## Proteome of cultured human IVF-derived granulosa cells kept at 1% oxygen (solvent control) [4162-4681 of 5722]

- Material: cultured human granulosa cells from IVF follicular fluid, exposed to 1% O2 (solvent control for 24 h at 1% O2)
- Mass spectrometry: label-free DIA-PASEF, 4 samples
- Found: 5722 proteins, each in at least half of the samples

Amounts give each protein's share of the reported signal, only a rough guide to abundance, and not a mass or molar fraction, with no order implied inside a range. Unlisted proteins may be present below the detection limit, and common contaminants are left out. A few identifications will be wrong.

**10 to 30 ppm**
- AAGAB
- ABCA6
- ABCB10
- ABCC1
- ABCC10
- ACAP2
- AGAP1
- AGAP3
- AIDA
- ALAS1
- AMOTL1
- ANAPC1
- ANK1
- ANK2
- ANKRD28
- ANO6
- AOX1
- AP4E1
- APAF1
- APH1B
- APOBEC3F
- ARHGAP5
- ARHGEF16
- ARID1B
- ARIH2
- ARL2BP
- ARMC6
- ARRDC1
- ARSD
- ASDURF
- ATE1
- ATG16L1
- ATG5
- ATN1
- ATP11C
- ATP5PF
- ATP6AP2
- ATP7A
- ATPAF2
- B3GLCT
- B4GALT4
- BCAP29
- BCAR3
- BCL2L1
- BCL7B
- BECN1
- BID
- BLOC1S5
- BMI1
- BOD1L1
- BPTF
- BRAF
- BRAT1
- C19orf12
- C1GALT1
- C1orf174
- CA3
- CA5B
- CAMSAP2
- CAND2
- CBR3
- CCDC127
- CCDC43
- CCDC50
- CCN5
- CCNT1
- CCPG1
- CCZ1B/CCZ1
- CD200
- CDC123
- CDK13
- CDK18
- CDK6
- CDKN1A
- CDS2
- CEBPD
- CENPB
- CENPC
- CERT1
- CETN2
- CFB
- CFI
- CHD1
- CHD3
- CHKA
- CHPF2
- CHPT1
- CHSY1
- CHURC1
- CIC
- CISD1
- CMBL
- CNNM4
- CNOT3
- CNRIP1
- COMMD10
- COQ3
- COQ5
- CPTP
- CRACR2A
- CSTF1
- CTCF
- CTDSP1
- CTDSPL2
- CWF19L1
- CXCL1
- CYTH1
- DAAM1
- DAPK1
- DCAF13
- DCAF6
- DCUN1D5
- DGKA
- DHODH
- DHRS9
- DHRSX
- DHX32
- DHX37
- DIMT1
- DMXL1
- DMXL2
- DNAJB14
- DNAJB9
- DNAJC5
- DOHH
- DPH1
- DUSP12
- EARS2
- EDEM3
- EHMT2
- EIF1AD
- EIF2AK4
- EIF4E2
- ELAPOR2
- ELP4
- EMC3
- ENPP3
- ENTPD6
- EPHB4
- EPHX2
- EPS8L1
- EPX
- ERCC4
- EXOG
- EXTL2
- FAM234A
- FASTKD2
- FASTKD5
- FBXW11
- FCHO2
- FKBP7
- FLRT2
- FMNL2
- FN3KRP
- FNBP4
- FNDC10
- FOCAD
- FOXK1
- FST
- FSTL1
- FYN
- GABPA
- GALE
- GALNT10
- GATA4
- GBA2
- GEMIN4
- GGPS1
- GGT7
- GID8
- GIPC1
- GLE1
- GLIPR1
- GLMN
- GPALPP1
- GPATCH8
- GPC6
- GPN1
- GTF2E1
- GTF2H2/GTF2H2C
- HCLS1
- HEATR5B
- HEATR6
- HEG1
- HFE
- HLA-E
- HMBOX1
- HMCN1
- HMG20B
- HPS6
- IKBKG
- INTS4
- INTS6
- INTS7
- IPO11
- IPO13
- IRAK4
- ISOC2
- ITPRIP
- ITSN2
- KCT2
- KCTD21
- KDM2A
- KDM3A
- KHNYN
- KNOP1
- KRAS
- KRT7
- KTI12
- L3HYPDH
- LAMTOR2
- LAMTOR5
- LDLRAP1
- LEO1
- LHCGR
- LIMD1
- LLGL1
- LMBRD2
- LRRC8C
- LSM14A
- LSM14B
- LTBR
- LUC7L
- MACO1
- MAFF
- MALT1
- MAN2B2
- MAPK7
- MARCHF3
- MAST4
- MBLAC2
- MBNL1
- MCAT
- MCU
- MEAK7
- MED10
- MED15
- MED16
- MFSD1
- MMAA
- MOCS3
- MOSPD2
- MPDZ
- MRPL1
- MRPL15
- MRPL16
- MRPL38
- MRPL47
- MRPS35
- MRPS5
- MSH3
- MTHFR
- MTMR1
- MTRR
- MUC1
- MX1
- MYH14
- MYO5B
- NCAM1
- NCBP3
- NCKIPSD
- NCOA2
- NCOA7
- NCOR2
- NDE1
- NDUFA6
- NDUFAF6
- NELFCD
- NEPRO
- NF1
- NFKB1
- NFXL1
- NGDN
- NHS
- NID2
- NIP7
- NIPBL
- NKTR
- NLRX1
- NME7
- NOC4L
- NOCT
- NOL10
- NOP10
- NOP14
- NOP16
- NOSIP
- NPM3
- NRBF2
- NUB1
- NUDT16L1
- NUDT2
- ORC4
- OSBPL11
- OSBPL8
- OXA1L
- OXR1
- P2RX4
- PAFAH2
- PAK1IP1
- PANK2
- PCF11
- PCK2
- PCM1
- PCNT
- PDCL
- PDE4DIP
- PDP1
- PHF21A
- PHF3
- PHKB
- PIGH
- PIK3R4
- PIKFYVE
- PJA2
- PKN1
- PLA2G4A
- PLCD1
- PLCG1
- PLD1
- PLEK
- PLEK2
- PLEKHA2
- PLEKHO2
- PLSCR1
- PNPLA2
- PNPLA8
- POGLUT3
- POLD2
- POLR1E
- POLR1F
- POLR2M
- POM121C/POM121
- POP4
- PPAN
- PPIL2
- PPM1L
- PPP6R2
- PPWD1
- PRCC
- PRUNE1
- PSMD10
- PTDSS2
- PTEN
- PTPN2
- PXDN
- PYCR1
- QTRT2
- RAB22A
- RALGAPA1
- RARRES2
- RASAL2
- RB1
- RBBP6
- RBCK1
- RBM19
- RBM24/RBM38
- RBM27
- RBSN
- REPS2
- RFC5
- RFX1
- RGP1
- RICTOR
- RINT1
- RIOX1
- RIPK1
- RIPK2
- RMND5A
- RNF7
- RPAP1
- RPF2
- RPIA
- RPL21
- RPRD2
- RPS6KA1
- RREB1
- RRP7A
- RSPRY1
- S100P
- SAP18
- SARDH
- SDAD1
- SDR39U1
- SEC11C
- SEMA3C
- SESN2
- SETD1A
- SFXN4
- SGTB
- SIL1
- SIRT3
- SLC17A5
- SLC25A10
- SLC25A46
- SLC2A13
- SLC30A5
- SLC38A7
- SLC46A1
- SLC49A4
- SLC5A6
- SLC7A6OS
- SLC9A1
- SMAD2
- SMARCD2
- SMG1
- SNX30
- SOS1
- SP1
- SPG7
- SPHKAP
- SRA1
- SRCAP
- SREBF1
- SRGAP2
- SSH3
- STARD13
- STARD3
- STEAP2
- STK11IP
- STK3
- STK32C
- STRIP1
- STX10
- STX16
- SUMO2
- SUOX
- SYAP1
- SYNRG
- SYTL4
- TACC1
- TANK
- TAPT1
- TARS2
- TBC1D20
- TBC1D24
- TBCK
- TDP1
- TDRD7
- TELO2
- TERF2
- TFB2M
- TFPI2
- TGFBR1
- THG1L
- THOC7
- THTPA
- THUMPD1
- TJAP1
- TLE5
- TLN2
- TMBIM6
- TMCO4
- TMEM160
- TMEM164
- TMEM168
- TMEM223
- TMEM263
- TMEM59
- TMEM63A
- TMEM65
- TOM1L2
- TPBG
- TPK1
- TPRG1
- TPST1
- TRAF1
- TRAFD1
- TRAPPC11
- TRIAP1
- TRIM16
- TRIM33
- TRMT1L
- TRMT5
- TSKU
- TSPAN6
- TSSC4
- TTC27
- TTI1
- TUBB1
- TUBGCP4
- UBLCP1
- UBR1
- UQCC1
- URGCP
- USF2
- USP16
- USP19
- USP34
- USP4
- UTP11
- UTP15
- UTP6
- VAV2
- VIRMA
- VMA22
- VPS26C
- VPS41
- WAPL
- WDR45
- WDR7
- WDR74
- WIPI1
- XIAP
- XPNPEP3
- XRCC4
- YTHDC2
- ZC3H13
- ZC3H18
- ZC3H7A
- ZDHHC17
- ZDHHC5
- ZFTRAF1
- ZMIZ1
- ZMYM4
- ZMYND8
- ZNF22
- ZNF787
- ZNHIT2
- ZSCAN18